**Proteome of untreated human HaCaT keratinocytes after SDS lysis and gel-based cleanup (1 to 526 of 2104)**

HaCaT is a spontaneously immortalized keratinocyte line derived from adult human skin and is widely used as a model of epidermal cells. These are the untreated control cells from a study of household-detergent (sodium dodecyl sulfate) exposure. Proteins were extracted in an SDS-containing buffer with sonication and heating. The detergent was then removed by running the lysate briefly into the stacking gel of a polyacrylamide gel, and the single band was digested with trypsin for LC-MS/MS.

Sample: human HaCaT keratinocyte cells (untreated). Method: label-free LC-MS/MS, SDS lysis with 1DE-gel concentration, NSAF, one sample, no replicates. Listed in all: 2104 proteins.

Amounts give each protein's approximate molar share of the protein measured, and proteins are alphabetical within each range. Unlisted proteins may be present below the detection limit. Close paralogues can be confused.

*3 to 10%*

| Symbol | Accession |
| --- | --- |
| H4C1 | P62805 |

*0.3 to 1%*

| Id | Accession | Description |
| --- | --- | --- |
| A0A1W2PRP1 | A0A1W2PRP1 | Keratin, type II cytoskeletal 7 (A0A1W2PRP1_HUMAN) |
| ANXA2 | H0YL33 | Annexin (H0YL33_HUMAN) |
| F5GWP8 | F5GWP8 | Keratin, type I cytoskeletal 17 (F5GWP8_HUMAN) |
| GAPDH | P04406 | Glyceraldehyde-3-phosphate dehydrogenase |
| H2AC20 | Q16777 | Histone H2A type 2-C |
| H2AC4 | P04908 | Histone H2A type 1-B/E |
| H3-3A | A0A590UJJ6 | Histone H3 (A0A590UJJ6_HUMAN) |
| H3-3B | K7EMV3 | Histone H3 (K7EMV3_HUMAN) |
| H3C1 | P68431 | Histone H3.1 |
| KRT1 | P04264 | Keratin, type II cytoskeletal 1 |
| KRT13 | P13646 | Keratin, type I cytoskeletal 13 |
| KRT14 | P02533 | Keratin, type I cytoskeletal 14 |
| KRT17 | Q04695 | Keratin, type I cytoskeletal 17 |
| KRT19 | P08727 | Keratin, type I cytoskeletal 19 |
| KRT5 | P13647 | Keratin, type II cytoskeletal 5 |
| KRT6A | P02538 | Keratin, type II cytoskeletal 6A |
| KRT7 | P08729 | Keratin, type II cytoskeletal 7 |
| KRT8 | P05787 | Keratin, type II cytoskeletal 8 |

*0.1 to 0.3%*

| Gene | Accession |
| --- | --- |
| A0A087X0X3 | A0A087X0X3 |
| ACTBL2 | Q562R1 |
| ACTR2 | P61160 |
| ACTR3 | P61158 |
| AHCY | P23526 |
| AK2 | A0A5K1VW67 |
| AK4 | P27144 |
| ANXA1 | P04083 |
| ANXA4 | P09525 |
| ASS1 | P00966 |
| ATP5F1A | P25705 |
| ATP5F1B | P06576 |
| ATP5F1C | P36542 |
| ATP5F1D | P30049 |
| ATP5ME | P56385 |
| ATP5MG | E9PN17 |
| ATP5PB | P24539 |
| ATP5PD | O75947 |
| ATP5PO | P48047 |
| BCAP31 | P51572 |
| CALR | A0A7P0T861 |
| CAV1 | Q03135 |
| CAVIN1 | Q6NZI2 |
| CD59 | A0A2U3TZL5 |
| CDC42 | P60953 |
| CFL1 | E9PK25 |
| CHCHD3 | C9JRZ6 |
| CKMT1A | P12532 |
| CKMT1B | C9JSQ1 |
| COX4I1 | P13073 |
| COX5B | P10606 |
| COX6C | P09669 |
| CS | A0A0C4DGI3 |
| CYB5A | P00167 |
| CYB5B | H3BUX2 |
| CYB5R1 | Q9UHQ9 |
| CYCS | C9JFR7 |
| ECHS1 | P30084 |
| ECI1 | P42126 |
| EEF1A1 | A0A087WVQ9 |
| EEF1G | P26641 |
| ENO1 | A0A2R8Y6G6 |
| ERH | P84090 |
| ETFB | P38117 |
| F5H6T1 | F5H6T1 |
| FBL | P22087 |
| G3V2K7 | G3V2K7 |
| GLUD1 | A0A804HJD7 |
| GOT2 | P00505 |
| GSTK1 | Q9Y2Q3 |
| GSTP1 | P09211 |
| H1-0 | P07305 |
| H1-2 | P16403 |
| H1-5 | P16401 |
| H2AJ | H0YFX9 |
| H2AX | P16104 |
| H2AZ1 | P0C0S5 |
| H3-7 | A0A590UJL8 |
| H7C0M1 | H7C0M1 |
| HADHB | F5GZQ3 |
| HMGB1 | P09429 |
| HNRNPA2B1 | A0A7I2V3P7 |
| HNRNPA3 | A0A7I2V2R3 |
| HNRNPAB | D6R9P3 |
| HNRNPCL2 | B2RXH8 |
| HNRNPCL3 | B7ZW38 |
| HNRNPD | H0Y8G5 |
| HNRNPF | P52597 |
| HNRNPK | P61978 |
| HNRNPL | A0A3B3ITJ4 |
| HSD17B10 | Q99714 |
| HSPA1B | A0A0G2JIW1 |
| HSPA5 | A0A7P0TB36 |
| HSPB1 | A0A6Q8PFK8 |
| HSPD1 | A0A7I2V2X6 |
| HSPE1 | B8ZZL8 |
| IDH3A | H0YL72 |
| IFITM1 | A0A7P0T8E0 |
| ILF2 | B4DY09 |
| K7EKS7 | K7EKS7 |
| KRT10 | A0A1B0GVI3 |
| KRT15 | P19012 |
| KRT16 | P08779 |
| KRT18 | P05783 |
| KRT2 | P35908 |
| KRT4 | P19013 |
| KRT6B | P04259 |
| LCN2 | P80188 |
| LDHA | P00338 |
| LGALS1 | P09382 |
| LGALS3 | P17931 |
| LGALS7 | P47929 |
| LMNB1 | P20700 |
| LMNB2 | Q03252 |
| LRRC59 | Q96AG4 |
| LSM3 | P62310 |
| MACROH2A1 | O75367 |
| MAGOH | P61326 |
| MAGOHB | F5H6N1 |
| MDH2 | P40926 |
| MT-CO2 | P00403 |
| MTCH2 | E9PIE4 |
| MYDGF | Q969H8 |
| NDUFA12 | Q9UI09 |
| NDUFA13 | Q9P0J0 |
| NDUFA8 | P51970 |
| NDUFB4 | O95168 |
| NDUFS5 | O43920 |
| NIPSNAP3A | Q9UFN0 |
| NME2 | P22392 |
| NOP10 | Q9NPE3 |
| NOP58 | Q9Y2X3 |
| NPM1 | A0A7I2V5S2 |
| NUDT21 | O43809 |
| PA2G4 | Q9UQ80 |
| PDIA3 | P30101 |
| PDIA6 | Q15084 |
| PFN1 | K7EJ44 |
| PGAM1 | P18669 |
| PGK1 | P00558 |
| PHB | C9JW96 |
| PHB1 | C9JZ20 |
| PHB2 | F5GY37 |
| PPIA | P62937 |
| PPIB | A0A7P0TB45 |
| PRDX1 | A0A0A0MSI0 |
| PRDX2 | P32119 |
| PRDX4 | Q13162 |
| PRDX5 | P30044 |
| PRDX6 | P30041 |
| PRPF19 | Q9UMS4 |
| PRXL2A | Q9BRX8 |
| PSMA6 | G3V295 |
| PTBP1 | A0A0D9SF20 |
| PTGES | O14684 |
| RAB10 | P61026 |
| RAB11A | H3BSC1 |
| RAB11B | Q15907 |
| RAB14 | P61106 |
| RAB2A | P61019 |
| RAB6A | P20340 |
| RAC1 | P63000 |
| RAN | B5MDF5 |
| RHOG | P84095 |
| RPL10 | F8W7C6 |
| RPL10A | P62906 |
| RPL11 | P62913 |
| RPL12 | P30050 |
| RPL13 | P26373 |
| RPL13A | A0A7I2V5L3 |
| RPL14 | E7EPB3 |
| RPL17 | A0A087WXM6 |
| RPL18A | M0R117 |
| RPL23 | J3KTJ3 |
| RPL24 | C9JNW5 |
| RPL27 | K7ELC7 |
| RPL30 | E5RI99 |
| RPL31 | B7Z4C8 |
| RPL32 | D3YTB1 |
| RPL35 | P42766 |
| RPL36 | Q9Y3U8 |
| RPL38 | P63173 |
| RPL4 | H3BM89 |
| RPL5 | A0A2R8Y6J3 |
| RPL6 | Q02878 |
| RPL7 | P18124 |
| RPL7A | P62424 |
| RPL8 | E9PKZ0 |
| RPN1 | P04843 |
| RPS11 | M0QZC5 |
| RPS12 | P25398 |
| RPS13 | J3KMX5 |
| RPS14 | A0A2R8Y811 |
| RPS15A | P62244 |
| RPS16 | M0R210 |
| RPS18 | P62269 |
| RPS19 | M0QYF7 |
| RPS20 | E5RIP1 |
| RPS21 | P63220 |
| RPS26 | P62854 |
| RPS27 | P42677 |
| RPS28 | P62857 |
| RPS4X | P62701 |
| RPS5 | M0R0F0 |
| RPS8 | P62241 |
| RPS9 | P46781 |
| RPSA | A0A0C4DG17 |
| S100A10 | P60903 |
| S100A11 | P31949 |
| S100A8 | P05109 |
| SERPINB1 | P30740 |
| SERPINB5 | P36952 |
| SET | Q01105 |
| SFN | P31947 |
| SFXN1 | Q9H9B4 |
| SHMT2 | P34897 |
| SLC25A11 | I3L1P8 |
| SLC25A24 | Q6NUK1 |
| SLC25A5 | P05141 |
| SLC25A6 | P12236 |
| SLIRP | Q9GZT3 |
| SNRPD1 | P62314 |
| SNRPD2 | P62316 |
| SNRPD3 | P62318 |
| SNRPF | P62306 |
| SNRPN | J3QLE5 |
| SOD2 | P04179 |
| SQOR | Q9Y6N5 |
| SRSF1 | J3KTL2 |
| SRSF7 | A0A0B4J1Z1 |
| SRSF9 | H0YIB4 |
| SSBP1 | Q04837 |
| SUCLG1 | P53597 |
| TACSTD2 | P09758 |
| TALDO1 | P37837 |
| TMED10 | P49755 |
| TMEM33 | P57088 |
| TMX1 | Q9H3N1 |
| TOMM40 | O96008 |
| TPI1 | P60174 |
| TPM3 | A0A087WWU8 |
| TSPO | B1AH87 |
| TUBA1B | P68363 |
| TUBA4A | P68366 |
| TUBB | P07437 |
| TUBB4B | P68371 |
| TUFM | P49411 |
| TXN | P10599 |
| UQCRB | P14927 |
| UQCRC1 | P31930 |
| UQCRC2 | P22695 |
| UQCRQ | O14949 |
| VAPA | Q9P0L0 |
| VAPB | O95292 |
| VDAC1 | P21796 |
| VDAC3 | Q9Y277 |
| XRCC6 | P12956 |
| YWHAE | P62258 |
| YWHAZ | B0AZS6 |

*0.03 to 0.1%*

| Gene name | Accession |
| --- | --- |
| A0A024RBT2 | A0A024RBT2 |
| A0A075B6Q0 | A0A075B6Q0 |
| A0A087WUC6 | A0A087WUC6 |
| A0A096LNH5 | A0A096LNH5 |
| A0A0B4J1R6 | A0A0B4J1R6 |
| A0A1P0AYU5 | A0A1P0AYU5 |
| A0A3B3ISG8 | A0A3B3ISG8 |
| ABHD10 | Q9NUJ1 |
| ACADVL | P49748 |
| ACAT1 | A0A5F9ZHD4 |
| ACOT13 | Q9NPJ3 |
| ACOT9 | Q9Y305 |
| AGR2 | O95994 |
| ALDH1A3 | H0Y2X5 |
| ALDH2 | P05091 |
| ALDH3A2 | A0A5F9ZGX4 |
| ALDH7A1 | A0A1B0GTG2 |
| ALDOA | H3BPS8 |
| ANXA11 | P50995 |
| APMAP | Q9HDC9 |
| ARF3 | P61204 |
| ARF6 | P62330 |
| ARL8B | Q9NVJ2 |
| ARPC2 | O15144 |
| ARPC4 | P59998 |
| ATP1B3 | P54709 |
| B0QYN7 | B0QYN7 |
| B2R5W2 | B2R5W2 |
| BRIX1 | Q8TDN6 |
| C1QBP | Q07021 |
| CANX | A0A7P0T840 |
| CAPZA1 | P52907 |
| CAV2 | P51636 |
| CAVIN3 | Q969G5 |
| CBX3 | Q13185 |
| CCT2 | P78371 |
| CD63 | F8VNT9 |
| CDIPT | B3KY94 |
| CISD1 | Q9NZ45 |
| CKAP4 | Q07065 |
| CLIC1 | O00299 |
| COX6B1 | P14854 |
| CSTB | A0A1W2PQG6 |
| CYB5R3 | P00387 |
| CYC1 | P08574 |
| D6R9T0 | D6R9T0 |
| DAD1 | F5GXX5 |
| DDOST | A0A0C4DGS1 |
| DDX17 | A0A1X7SBZ2 |
| DDX39A | O00148 |
| DDX5 | A0A0G2JLI4 |
| DECR1 | Q16698 |
| DHRS3 | O75911 |
| DHRS4 | Q9BTZ2 |
| DHRS7 | Q9Y394 |
| DHRS7B | A0A0C4DGQ8 |
| DKC1 | O60832 |
| DLD | E9PEX6 |
| DLST | P36957 |
| DPM3 | Q9P2X0 |
| DYNLL1 | P63167 |
| E9PP27 | E9PP27 |
| E9PQ68 | E9PQ68 |
| ECH1 | Q13011 |
| EIF2S1 | P05198 |
| EIF4A1 | P60842 |
| EIF4A3 | P38919 |
| EIF6 | P56537 |
| ELAVL1 | Q15717 |
| EMD | A0A804HIV7 |
| ERP29 | P30040 |
| ERP44 | Q9BS26 |
| ETHE1 | O95571 |
| F8W914 | F8W914 |
| FAM3C | Q92520 |
| FH | P07954 |
| FKBP2 | A0A494C1N0 |
| GANAB | Q14697 |
| GNAI2 | P04899 |
| GNAI3 | P08754 |
| GPD2 | P43304 |
| GPX1 | P07203 |
| H0YA22 | H0YA22 |
| H1-10 | Q92522 |
| H1-3 | P16402 |
| H1-4 | P10412 |
| H7BYS2 | H7BYS2 |
| HADHA | A0A2R8Y4F5 |
| HDGF | P51858 |
| HIBADH | P31937 |
| HLA-DRA | P01903 |
| HLA-DRB1 | P01911 |
| HMGCL | P35914 |
| HNRNPA0 | Q13151 |
| HNRNPDL | A0A087WUK2 |
| HNRNPH2 | P55795 |
| HNRNPH3 | P31942 |
| HSD17B12 | A0A1B0GVY6 |
| HSD17B8 | Q92506 |
| HSP90AA1 | P07900 |
| HSP90AB1 | P08238 |
| HSPA8 | A8K7Q2 |
| HSPA9 | A0A7I2V2G2 |
| HTATIP2 | Q9BUP3 |
| IDH1 | O75874 |
| IDH2 | P48735 |
| IDH3B | A0A087WZN1 |
| IDH3G | E7EQB8 |
| ILF3 | Q12906 |
| ISOC2 | Q96AB3 |
| JUP | P14923 |
| KRT75 | O95678 |
| KRT79 | Q5XKE5 |
| KRT80 | Q6KB66 |
| KRT9 | P35527 |
| LDHB | A0A5F9ZHM4 |
| LIN7C | Q9NUP9 |
| LMAN1 | P49257 |
| LMAN2 | Q12907 |
| LSM8 | C9JNV3 |
| MGST3 | O14880 |
| MLEC | Q14165 |
| MRPS25 | E7EPW2 |
| MRRF | Q96E11 |
| MTX2 | C9JNK6 |
| MYL12A | J3QRS3 |
| NDUFA4 | O00483 |
| NDUFA6 | A0A2Y9D025 |
| NDUFB10 | H3BV16 |
| NDUFB8 | O95169 |
| NDUFB9 | E9PH64 |
| NDUFC2 | O95298 |
| NDUFS3 | O75489 |
| NDUFS8 | E9PKH6 |
| NDUFV1 | B4DE93 |
| NDUFV2 | E7EPT4 |
| NIP7 | Q9Y221 |
| NIPSNAP1 | Q9BPW8 |
| NME1 | P15531 |
| NONO | A0A7I2V4J2 |
| NOP56 | O00567 |
| NRAS | P01111 |
| NUP35 | Q8NFH5 |
| PARK7 | K7ELW0 |
| PCBP1 | Q15365 |
| PCK2 | H0YML5 |
| PCYOX1 | Q9UHG3 |
| PDCD6 | O75340 |
| PDHA1 | P08559 |
| PDHB | P11177 |
| PDIA4 | P13667 |
| PDLIM1 | O00151 |
| PEX11B | O96011 |
| PGAM5 | Q96HS1 |
| PGRMC1 | O00264 |
| PGRMC2 | O15173 |
| PPA1 | Q15181 |
| PPA2 | Q9H2U2 |
| PPP1CA | E9PMD7 |
| PPP2CB | H0YC23 |
| PRDX3 | P30048 |
| PRMT1 | E9PKG1 |
| PSAT1 | Q9Y617 |
| PSMA1 | F5GX11 |
| PSMA2 | A0A024RA52 |
| PSMA3 | P25788 |
| PSMA5 | P28066 |
| PSMA7 | O14818 |
| PSMB1 | P20618 |
| PSMB3 | P49720 |
| PSMB8 | P28062 |
| PSMB9 | A0A0G2JJA7 |
| PSME1 | Q06323 |
| PTGES3 | A0A087WYT3 |
| RAB1B | Q9H0U4 |
| RAB21 | Q9UL25 |
| RAB25 | P57735 |
| RAB2B | A0A3B3ITL1 |
| RAB38 | H0YEA4 |
| RAB6B | J3KR73 |
| RAE1 | E9PQ57 |
| RALA | H7C3P7 |
| RALY | Q5QPM1 |
| RAP1A | P62834 |
| RAP1B | B7ZB78 |
| RAP2B | P61225 |
| RBBP4 | Q09028 |
| RBBP7 | E9PC52 |
| RBM14 | Q96PK6 |
| RBMX | H0Y6E7 |
| RCC1 | P18754 |
| RCN1 | Q15293 |
| RDH11 | Q8TC12 |
| REEP5 | Q00765 |
| RHOA | P61586 |
| RHOC | E9PQH6 |
| RPL15 | A0A2R8YEM3 |
| RPL18 | A0A075B7A0 |
| RPL19 | A0A7I2YQG2 |
| RPL21 | P46778 |
| RPL22 | K7EMH1 |
| RPL23A | A8MUS3 |
| RPL26 | P61254 |
| RPL27A | E9PLL6 |
| RPL28 | H0YKD8 |
| RPL3 | G5E9G0 |
| RPL37A | C9J4Z3 |
| RPL39 | P62891 |
| RPL9 | D6RAN4 |
| RPN2 | P04844 |
| RPS10 | P46783 |
| RPS17 | P08708 |
| RPS2 | E9PQD7 |
| RPS23 | P62266 |
| RPS24 | A0A2R8Y849 |
| RPS25 | P62851 |
| RPS4Y1 | C9JEH7 |
| RPS7 | B5MCP9 |
| RUVBL1 | Q9Y265 |
| RUVBL2 | Q9Y230 |
| S100A9 | P06702 |
| SAMM50 | Q9Y512 |
| SDHB | P21912 |
| SEC61A1 | B4DR61 |
| SEH1L | Q96EE3 |
| SERPINB13 | A0A0A0MQW3 |
| SERPINB2 | P05120 |
| SERPINB6 | A0A024QZX5 |
| SERPINH1 | E9PJH8 |
| SLC25A1 | P53007 |
| SLC25A13 | Q9UJS0 |
| SLC25A3 | Q00325 |
| SLC25A4 | P12235 |
| SNRPB | P14678 |
| SNRPE | P62304 |
| SNRPG | F5H013 |
| SPCS1 | A0A5F9YFS9 |
| SPRYD4 | Q8WW59 |
| SRP9 | P49458 |
| SRPRB | Q9Y5M8 |
| SRSF10 | O75494 |
| SRSF2 | J3KP15 |
| SRSF3 | P84103 |
| SSR4 | P51571 |
| TAGLN2 | P37802 |
| TECR | M0R2N5 |
| TFAM | Q00059 |
| THEM6 | Q8WUY1 |
| TMED4 | Q7Z7H5 |
| TMED7 | Q9Y3B3 |
| TMED9 | Q9BVK6 |
| TMEM43 | Q9BTV4 |
| TMPO | P42167 |
| TOMM22 | Q9NS69 |
| TPM4 | A0A2R8Y5V9 |
| TPT1 | A0A0B4J2C3 |
| TRA2B | P62995 |
| TRIM29 | Q14134 |
| TRMT10C | Q7L0Y3 |
| TST | Q16762 |
| TUBA1C | F5H5D3 |
| TXN2 | M0QXH0 |
| TXNDC17 | I3L0K2 |
| WARS1 | P23381 |
| XRCC5 | P13010 |
| YWHAB | P31946 |
| YWHAG | P61981 |
| YWHAQ | P27348 |

Core histones lead the list, alongside the basal-layer keratin pair KRT5/KRT14 and the wound or activation keratins KRT6 and KRT17, which is typical of proliferating keratinocytes in culture. Membrane and mitochondrial proteins such as caveolin-1, VDAC1, the ADP/ATP translocases and ATP synthase subunits rank high, consistent with a detergent extract that solubilizes membranes and chromatin. Simple-epithelial keratins (KRT7, KRT8, KRT18, KRT19) are also prominent.